== Cytosolic proteome of 18-month-old female mouse brain with human APOE3 (1 to 215 of 3234) ==

Female mice carrying human APOE3 in place of the mouse Apoe gene were aged to 18 months, perfused with saline, and one brain hemisphere was fractionated into soluble cytosol and a membrane pellet. APOE3 is the common human allele and the baseline against which the Alzheimer's risk allele APOE4 is judged. Heavy water was given so protein turnover could be measured.

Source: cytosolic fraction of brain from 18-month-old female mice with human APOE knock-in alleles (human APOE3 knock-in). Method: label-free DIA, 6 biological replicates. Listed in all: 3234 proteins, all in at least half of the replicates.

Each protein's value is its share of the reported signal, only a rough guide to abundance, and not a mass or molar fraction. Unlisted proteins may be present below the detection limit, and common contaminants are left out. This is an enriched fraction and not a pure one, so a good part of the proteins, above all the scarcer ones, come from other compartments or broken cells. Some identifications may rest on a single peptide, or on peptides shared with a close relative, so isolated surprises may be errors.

• Tubulin beta-3 chain (Tubb3)  39000 ppm, usual location: cytoplasm and cytoskeleton
• Tubulin alpha-1C chain (Tuba1c)  27000 ppm, usual location: cytoplasm and cytoskeleton
• Glyceraldehyde-3-phosphate dehydrogenase (Gapdh)  23000 ppm, usual location: cytoplasm and cytosol
• Tubulin beta-4A chain (Tubb4a)  21000 ppm, usual location: cytoplasm and cytoskeleton
• Creatine kinase B-type (Ckb)  20000 ppm, usual location: cytoplasm and cytosol
• Tubulin alpha-4A chain (Tuba4a)  18000 ppm, usual location: cytoplasm and cytoskeleton
• Dihydropyrimidinase-related protein 2 (Dpysl2)  17000 ppm, usual location: cytoplasm and cytosol
• Tubulin beta-6 chain (Tubb6)  16000 ppm, usual location: cytoplasm and cytoskeleton
• Malate dehydrogenase, cytoplasmic (Mdh1)  13000 ppm, usual location: cytoplasm and cytosol
• 14-3-3 protein epsilon (Ywhae)  11000 ppm, usual location: nucleus and cytoplasm
• Fructose-bisphosphate aldolase A (Aldoa)  11000 ppm, usual location: cytoplasm and myofibril
• Heat shock cognate 71 kDa protein (Hspa8)  10000 ppm, usual location: cytoplasm and melanosome
• Tubulin beta-5 chain (Tubb5)  10000 ppm, usual location: cytoplasm and cytoskeleton
• Tubulin beta-2A chain (Tubb2a)  10000 ppm, usual location: cytoplasm and cytoskeleton
• Aspartate aminotransferase, cytoplasmic (Got1)  9700 ppm, usual location: cytoplasm
• Pyruvate kinase PKM (Pkm)  9600 ppm, usual location: cytoplasm and nucleus
• 14-3-3 protein zeta/delta (Ywhaz)  9200 ppm, usual location: cytoplasm and melanosome
• Malate dehydrogenase, mitochondrial (Mdh2)  7600 ppm, usual location: mitochondrion
• Actin, cytoplasmic 2 (Actg1)  7500 ppm, usual location: cytoplasm and cytoskeleton
• Fructose-bisphosphate aldolase C (Aldoc)  6600 ppm
• L-lactate dehydrogenase B chain (Ldhb)  6500 ppm, usual location: cytoplasm and mitochondrion
• Alpha-enolase (Eno1)  6500 ppm, usual location: cytoplasm and cell membrane
• Phosphatidylethanolamine-binding protein 1 (Pebp1)  6300 ppm, usual location: cytoplasm
• Actin, cytoplasmic 1 (Actb)  6100 ppm, usual location: cytoplasm and cytoskeleton
• Heat shock protein HSP 90-beta (Hsp90ab1)  5400 ppm, usual location: cytoplasm and melanosome
• Gamma-enolase (Eno2)  5000 ppm, usual location: cytoplasm and cell membrane
• Phosphoglycerate kinase 1 (Pgk1)  4900 ppm, usual location: cytoplasm and cytosol
• Heat shock protein HSP 90-alpha (Hsp90aa1)  4800 ppm, usual location: nucleus and cytoplasm
• Triosephosphate isomerase (Tpi1)  4400 ppm, usual location: cytoplasm
• Phosphoglycerate mutase 1 (Pgam1)  4300 ppm
• Dynamin-1 (Dnm1)  4100 ppm, usual location: cell membrane and membrane
• Clathrin heavy chain 1 (Cltc)  4000 ppm, usual location: cytoplasmic vesicle membrane and membrane
• Peroxiredoxin-2 (Prdx2)  4000 ppm, usual location: cytoplasm
• Cytosolic acyl coenzyme A thioester hydrolase (Acot7)  3800 ppm, usual location: cytoplasm and cytosol
• Rho GDP-dissociation inhibitor 1 (Arhgdia)  3700 ppm, usual location: cytoplasm
• Elongation factor 1-alpha 1 (Eef1a1)  3700 ppm, usual location: cytoplasm and nucleus
• Adenylate kinase isoenzyme 1 (Ak1)  3500 ppm, usual location: cytoplasm
• Peptidyl-prolyl cis-trans isomerase A (Ppia)  3500 ppm, usual location: cytoplasm and secreted
• Parvalbumin alpha (Pvalb)  3500 ppm
• Superoxide dismutase [Cu-Zn] (Sod1)  3400 ppm, usual location: cytoplasm and nucleus
• Carbonic anhydrase 2 (Ca2)  3400 ppm, usual location: cytoplasm and cell membrane
• Calmodulin-1 (Calm1)  3400 ppm, usual location: cytoplasm and cytoskeleton
• Elongation factor 1-alpha 2 (Eef1a2)  3300 ppm, usual location: endoplasmic reticulum
• Nucleoside diphosphate kinase A (Nme1)  3300 ppm, usual location: cytoplasm and nucleus
• Sodium/potassium-transporting ATPase subunit alpha-3 (Atp1a3)  3300 ppm, usual location: cell membrane
• Syntaxin-binding protein 1 (Stxbp1)  3200 ppm, usual location: cytoplasm and cytosol
• Beta-synuclein (Sncb)  3100 ppm, usual location: cytoplasm
• Glutathione S-transferase Mu 2 (Gstm2)  3100 ppm, usual location: cytoplasm
• 14-3-3 protein gamma (Ywhag)  3000 ppm, usual location: cytoplasm and cytosol
• Polyubiquitin-B (Ubb)  2900 ppm, usual location: cytoplasm and nucleus
• Platelet-activating factor acetylhydrolase IB subunit alpha2 (Pafah1b2)  2700 ppm, usual location: cytoplasm
• Glutamine synthetase (Glul)  2700 ppm, usual location: cytoplasm and cytosol
• Rab GDP dissociation inhibitor alpha (Gdi1)  2700 ppm, usual location: cytoplasm and Golgi
• Peroxiredoxin-6 (Prdx6)  2600 ppm, usual location: cytoplasm and lysosome
• Calretinin (Calb2)  2600 ppm, usual location: synapse and cell projection
• Glycogen phosphorylase, brain form (Pygb)  2600 ppm
• Glucose-6-phosphate isomerase (Gpi)  2600 ppm, usual location: cytoplasm and secreted
• Protein phosphatase 3 catalytic subunit alpha (Ppp3ca)  2500 ppm, usual location: cytoplasm and cell membrane
• V-type proton ATPase subunit E 1 (Atp6v1e1)  2500 ppm, usual location: apical cell membrane and cytoplasmic vesicle
• Peroxiredoxin-5, mitochondrial (Prdx5)  2500 ppm, usual location: mitochondrion and cytoplasm
• Myelin basic protein (Mbp)  2500 ppm, usual location: myelin membrane and cytoplasm
• Ras-related protein Rab-3A (Rab3a)  2400 ppm, usual location: cytoplasm and cytosol
• Beta-actin-like protein 2 (Actbl2)  2400 ppm, usual location: cytoplasm and cytoskeleton
• L-lactate dehydrogenase A chain (Ldha)  2200 ppm, usual location: cytoplasm
• Tubulin beta-4B chain (Tubb4b)  2200 ppm, usual location: cytoplasm and cytoskeleton
• Synapsin-2 (Syn2)  2100 ppm, usual location: synapse
• V-type proton ATPase subunit B, brain isoform (Atp6v1b2)  2100 ppm, usual location: apical cell membrane and melanosome
• ADP-ribosylation factor 3 (Arf3)  2100 ppm, usual location: Golgi and cytoplasm
• Synapsin-1 (Syn1)  2000 ppm, usual location: synapse and Golgi
• 4-aminobutyrate aminotransferase, mitochondrial (Abat)  1900 ppm, usual location: mitochondrion
• Peroxiredoxin-1 (Prdx1)  1900 ppm, usual location: cytoplasm
• Transketolase (Tkt)  1900 ppm
• Aconitate hydratase, mitochondrial (Aco2)  1800 ppm, usual location: mitochondrion
• Excitatory amino acid transporter 2 (Slc1a2)  1800 ppm, usual location: cell membrane
• Complexin-1 (Cplx1)  1800 ppm, usual location: cytoplasm and cytosol
• Microtubule-associated protein 1A (Map1a)  1800 ppm, usual location: cytoplasm and cytoskeleton
• Ubiquitin-like modifier-activating enzyme 1 (Uba1)  1800 ppm, usual location: cytoplasm and mitochondrion
• Serine/threonine-protein phosphatase 2A 65 kDa regulatory subunit A alpha isoform (Ppp2r1a)  1800 ppm, usual location: cytoplasm and nucleus
• Large ribosomal subunit protein uL11 (Rpl12)  1800 ppm, usual location: cytoplasm
• Aspartate aminotransferase, mitochondrial (Got2)  1800 ppm, usual location: mitochondrion and cell membrane
• Cullin-associated NEDD8-dissociated protein 1 (Cand1)  1700 ppm, usual location: cytoplasm and nucleus
• V-type proton ATPase catalytic subunit A (Atp6v1a)  1700 ppm, usual location: cytoplasm and cytosol
• Profilin-2 (Pfn2)  1700 ppm, usual location: cytoplasm and cytoskeleton
• Glutathione S-transferase P 1 (Gstp1)  1700 ppm, usual location: cytoplasm and mitochondrion
• Transitional endoplasmic reticulum ATPase (Vcp)  1700 ppm, usual location: cytoplasm and cytosol
• Calcium/calmodulin-dependent protein kinase type II subunit alpha (Camk2a)  1600 ppm, usual location: cytoplasm and synapse
• Ubiquitin carboxyl-terminal hydrolase isozyme L1 (Uchl1)  1600 ppm, usual location: cytoplasm and endoplasmic reticulum
• Dihydropyrimidinase-related protein 1 (Crmp1)  1500 ppm, usual location: cytoplasm and cytoskeleton
• Microtubule-associated protein tau (Mapt)  1500 ppm, usual location: cytoplasm and cytosol
• Ubiquitin-conjugating enzyme E2 N (Ube2n)  1500 ppm, usual location: nucleus and cytoplasm
• Calbindin (Calb1)  1500 ppm
• Alpha-synuclein (Snca)  1500 ppm, usual location: cytoplasm and membrane
• Guanine nucleotide-binding protein G(o) subunit alpha (Gnao1)  1500 ppm, usual location: cell membrane and membrane
• Peptidyl-prolyl cis-trans isomerase FKBP1A (Fkbp1a)  1500 ppm, usual location: cytoplasm and cytosol
• Citrate synthase, mitochondrial (Cs)  1500 ppm, usual location: mitochondrion
• Vesicle-fusing ATPase (Nsf)  1400 ppm, usual location: cytoplasm
• Ubiquitin carboxyl-terminal hydrolase 5 (Usp5)  1400 ppm, usual location: cytoplasm and stress granule
• Cofilin-1 (Cfl1)  1400 ppm, usual location: nucleus and cytoplasm
• Adenosine 5'-monophosphoramidase HINT1 (Hint1)  1400 ppm, usual location: cytoplasm and nucleus
• Hepatoma-derived growth factor-related protein 3 (Hdgfl3)  1400 ppm, usual location: nucleus
• Clathrin coat assembly protein AP180 (Snap91)  1400 ppm, usual location: cell membrane and membrane
• Neurofilament light polypeptide (Nefl)  1300 ppm, usual location: cell projection and axon
• Albumin (Alb)  1300 ppm, usual location: secreted
• Dihydropyrimidinase-related protein 3 (Dpysl3)  1300 ppm, usual location: cytoplasm and cell projection
• Eukaryotic initiation factor 4A-II (Eif4a2)  1300 ppm
• WD repeat-containing protein 1 (Wdr1)  1300 ppm, usual location: cytoplasm and cytoskeleton
• Guanine deaminase (Gda)  1300 ppm
• Glutamate dehydrogenase 1, mitochondrial (Glud1)  1300 ppm, usual location: mitochondrion and endoplasmic reticulum
• F-actin-capping protein subunit alpha-2 (Capza2)  1300 ppm
• Ketimine reductase mu-crystallin (Crym)  1200 ppm, usual location: cytoplasm
• Sodium/potassium-transporting ATPase subunit beta-1 (Atp1b1)  1200 ppm, usual location: cell membrane and apical cell membrane
• Septin-7 (Septin7)  1200 ppm, usual location: cytoplasm and chromosome
• Neurochondrin (Ncdn)  1200 ppm, usual location: cytoplasm and cytosol
• Acyl-CoA-binding protein (Dbi)  1200 ppm, usual location: endoplasmic reticulum and Golgi
• Profilin-1 (Pfn1)  1200 ppm, usual location: cytoplasm and cytoskeleton
• Xaa-Pro dipeptidase (Pepd)  1200 ppm
• Glutathione S-transferase Mu 1 (Gstm1)  1200 ppm, usual location: cytoplasm
• Stathmin (Stmn1)  1200 ppm, usual location: cytoplasm and cytoskeleton
• ATP-dependent 6-phosphofructokinase, platelet type (Pfkp)  1200 ppm, usual location: cytoplasm
• Pyridoxal kinase (Pdxk)  1200 ppm, usual location: cytoplasm and cytosol
• Dynamin-3 (Dnm3)  1100 ppm, usual location: cytoplasm and cytoskeleton
• Tubulin polymerization-promoting protein (Tppp)  1100 ppm, usual location: Golgi and cytoplasm
• 14-3-3 protein theta (Ywhaq)  1100 ppm, usual location: cytoplasm
• Actin-related protein 2/3 complex subunit 4 (Arpc4)  1100 ppm, usual location: cytoplasm and cytoskeleton
• AP-2 complex subunit alpha-2 (Ap2a2)  1100 ppm, usual location: cell membrane and membrane
• ATP-dependent 6-phosphofructokinase, muscle type (Pfkm)  1100 ppm, usual location: cytoplasm and cell projection
• Neuron-specific calcium-binding protein hippocalcin (Hpca)  1100 ppm, usual location: cytoplasm and cytosol
• Dihydropteridine reductase (Qdpr)  1100 ppm
• 10 kDa heat shock protein, mitochondrial (Hspe1)  1000 ppm, usual location: mitochondrion
• Protein phosphatase 1 regulatory subunit 7 (Ppp1r7)  1000 ppm, usual location: nucleus
• 14-3-3 protein beta/alpha (Ywhab)  1000 ppm, usual location: cytoplasm and melanosome
• AP-2 complex subunit beta (Ap2b1)  1000 ppm, usual location: cell membrane and membrane
• Sodium/potassium-transporting ATPase subunit alpha-2 (Atp1a2)  1000 ppm, usual location: membrane and cell membrane
• Ubiquitin thioesterase OTUB1 (Otub1)  1000 ppm, usual location: cytoplasm
• CYFIP-related Rac1 interactor B (Cyrib)  1000 ppm, usual location: membrane and mitochondrion
• Synaptophysin (Syp)  1000 ppm, usual location: cytoplasmic vesicle and secretory vesicle
• Calmodulin regulator protein PCP4 (Pcp4)  1000 ppm
• Synaptogyrin-1 (Syngr1)  1000 ppm, usual location: cytoplasmic vesicle and secretory vesicle
• Transcriptional activator protein Pur-alpha (Pura)  1000 ppm, usual location: nucleus
• Stress-induced-phosphoprotein 1 (Stip1)  1000 ppm, usual location: cytoplasm and nucleus
• 60 kDa heat shock protein, mitochondrial (Hspd1)  980 ppm, usual location: mitochondrion
• Microtubule-associated protein 6 (Map6)  980 ppm, usual location: cytoplasm and cytoskeleton
• Heat shock 70 kDa protein 4 (Hspa4)  960 ppm, usual location: cytoplasm
• Ras-related protein Rab-10 (Rab10)  960 ppm, usual location: cytoplasmic vesicle membrane and Golgi
• Superoxide dismutase [Mn], mitochondrial (Sod2)  950 ppm, usual location: mitochondrion
• Elongation factor 2 (Eef2)  950 ppm, usual location: cytoplasm and nucleus
• AP-2 complex subunit mu (Ap2m1)  940 ppm, usual location: cell membrane and membrane
• Phytanoyl-CoA hydroxylase-interacting protein-like (Phyhipl)  940 ppm
• Microtubule-associated protein 2 (Map2)  940 ppm, usual location: cytoplasm and cytoskeleton
• Cytoplasmic dynein 1 heavy chain 1 (Dync1h1)  940 ppm, usual location: cytoplasm and cytoskeleton
• Synaptojanin-1 (Synj1)  920 ppm, usual location: cytoplasm and perinuclear region
• V-type proton ATPase subunit H (Atp6v1h)  920 ppm, usual location: cytoplasmic vesicle and clathrin-coated vesicle membrane
• Fatty acid-binding protein 5 (Fabp5)  920 ppm, usual location: cytoplasm and nucleus
• Lactoylglutathione lyase (Glo1)  910 ppm
• Electron transfer flavoprotein subunit alpha, mitochondrial (Etfa)  910 ppm, usual location: mitochondrion
• Excitatory amino acid transporter 1 (Slc1a3)  910 ppm, usual location: cell membrane
• CB1 cannabinoid receptor-interacting protein 1 (Cnrip1)  910 ppm
• D-3-phosphoglycerate dehydrogenase (Phgdh)  900 ppm
• Puromycin-sensitive aminopeptidase (Npepps)  900 ppm, usual location: cytoplasm and cytosol
• Neurofilament medium polypeptide (Nefm)  900 ppm, usual location: cytoplasm and cytoskeleton
• Heat shock 70 kDa protein 1-like (Hspa1l)  900 ppm
• Proteasome subunit beta type-2 (Psmb2)  890 ppm, usual location: cytoplasm and nucleus
• Inositol monophosphatase 1 (Impa1)  890 ppm, usual location: cytoplasm
• Phosphatidylethanolamine-binding protein 2 (Pbp2)  870 ppm, usual location: cytoplasm
• Isocitrate dehydrogenase [NAD] subunit alpha, mitochondrial (Idh3a)  870 ppm, usual location: mitochondrion
• Endophilin-A1 (Sh3gl2)  860 ppm, usual location: cytoplasm and membrane
• Glutathione S-transferase Mu 5 (Gstm5)  860 ppm, usual location: cytoplasm
• Tryptophan--tRNA ligase, cytoplasmic (Wars1)  860 ppm, usual location: cytoplasm
• Actin-related protein 2/3 complex subunit 5-like protein (Arpc5l)  850 ppm, usual location: cytoplasm and cytoskeleton
• Gamma-soluble NSF attachment protein (Napg)  850 ppm, usual location: membrane and Golgi
• D-dopachrome decarboxylase (Ddt)  850 ppm, usual location: cytoplasm
• Serine--tRNA ligase, cytoplasmic (Sars1)  840 ppm, usual location: cytoplasm and nucleus
• Visinin-like protein 1 (Vsnl1)  840 ppm
• Fascin (Fscn1)  830 ppm, usual location: cytoplasm and cytosol
• Actin-related protein 3 (Actr3)  830 ppm, usual location: cytoplasm and cytoskeleton
• Eukaryotic initiation factor 4A-I (Eif4a1)  820 ppm, usual location: cytoplasm and perinuclear region
• Synaptogyrin-3 (Syngr3)  820 ppm, usual location: cytoplasmic vesicle and secretory vesicle
• Chronophin (Pdxp)  820 ppm, usual location: cytoplasm and cytosol
• Tubulin alpha chain-like 3 (Tubal3)  810 ppm, usual location: cytoplasm and cytoskeleton
• Hexokinase-1 (Hk1)  810 ppm, usual location: mitochondrion and cytoplasm
• Reticulon-3 (Rtn3)  810 ppm, usual location: endoplasmic reticulum and Golgi
• Neuronal-specific septin-3 (Septin3)  800 ppm, usual location: cytoplasm and cytoskeleton
• Tropomyosin alpha-3 chain (Tpm3)  790 ppm, usual location: cytoplasm and cytoskeleton
• Contactin-1 (Cntn1)  790 ppm, usual location: cell membrane
• Rab GDP dissociation inhibitor beta (Gdi2)  780 ppm, usual location: cytoplasm and membrane
• Protein-L-isoaspartate(D-aspartate) O-methyltransferase (Pcmt1)  780 ppm, usual location: cytoplasm and cytosol
• Alpha-internexin (Ina)  780 ppm
• Synaptotagmin-1 (Syt1)  780 ppm, usual location: cytoplasmic vesicle and secretory vesicle membrane
• Amphiphysin (Amph)  770 ppm, usual location: cytoplasmic vesicle and secretory vesicle
• Actin-related protein 2/3 complex subunit 1A (Arpc1a)  760 ppm, usual location: cytoplasm and cytoskeleton
• Ras-related C3 botulinum toxin substrate 1 (Rac1)  760 ppm, usual location: cell membrane and melanosome
• 2-iminobutanoate/2-iminopropanoate deaminase (Rida)  750 ppm, usual location: cytoplasm and nucleus
• Protein NDRG2 (Ndrg2)  750 ppm, usual location: cytoplasm and perinuclear region
• Cytosol aminopeptidase (Lap3)  750 ppm, usual location: cytoplasm
• Small ribosomal subunit protein eS7 (Rps7)  740 ppm, usual location: cytoplasm and cytoskeleton
• Thy-1 membrane glycoprotein (Thy1)  740 ppm, usual location: cell membrane
• Eukaryotic translation initiation factor 5A-1 (Eif5a)  730 ppm, usual location: cytoplasm and nucleus
• Dynamin-1-like protein (Dnm1l)  730 ppm, usual location: cytoplasm and cytosol
• 14-3-3 protein eta (Ywhah)  730 ppm, usual location: cytoplasm
• Protein piccolo (Pclo)  720 ppm, usual location: presynaptic active zone
• Sodium/potassium-transporting ATPase subunit alpha-1 (Atp1a1)  720 ppm, usual location: cell membrane and basolateral cell membrane
• Alcohol dehydrogenase class-3 (Adh5)  710 ppm, usual location: cytoplasm
• Serine/threonine-protein kinase PAK 1 (Pak1)  710 ppm, usual location: cytoplasm and cell junction
• Large ribosomal subunit protein uL15 (Rpl27a)  710 ppm, usual location: cytoplasm
• Parkinson disease protein 7 homolog (Park7)  710 ppm, usual location: cell membrane and cytoplasm
• T-complex protein 1 subunit gamma (Cct3)  700 ppm, usual location: cytoplasm
• Protein S100-B (S100b)  690 ppm, usual location: cytoplasm and nucleus
• Spectrin alpha chain, non-erythrocytic 1 (Sptan1)  690 ppm, usual location: cytoplasm and cytoskeleton
• Thioredoxin (Txn)  680 ppm, usual location: nucleus and cytoplasm
• Ferritin light chain 1 (Ftl1)  670 ppm, usual location: cytoplasm and cytoplasmic vesicle
• Cytosolic 10-formyltetrahydrofolate dehydrogenase (Aldh1l1)  660 ppm, usual location: cytoplasm and cytosol
• Transgelin-3 (Tagln3)  660 ppm
• Small ribosomal subunit protein eS10 (Rps10)  660 ppm, usual location: cytoplasm and nucleus
• V-type proton ATPase subunit d 1 (Atp6v0d1)  660 ppm, usual location: membrane and lysosome
• Serine/threonine-protein phosphatase 2A catalytic subunit alpha isoform (Ppp2ca)  660 ppm, usual location: cytoplasm and nucleus

Tubulins, GAPDH, brain creatine kinase, CRMP2 (DPYSL2) and glycolytic enzymes are the most abundant soluble proteins. Parvalbumin and calmodulin reflect calcium-buffering neurons, and hemoglobin indicates residual blood after perfusion.